Plasmodium falciparum PF3D7_1478100 – Uncharacterized protein

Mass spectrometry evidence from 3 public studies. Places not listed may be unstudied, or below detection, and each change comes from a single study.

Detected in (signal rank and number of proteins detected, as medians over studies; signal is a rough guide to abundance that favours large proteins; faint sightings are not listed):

  stage V gametocytes	rank 1400 of 2300 (1 study)
  gametocytes	rank 2500 of 4300 (1 study)
  cultured cells	rank 2600 of 3900 (2 studies, 2300 to 2900)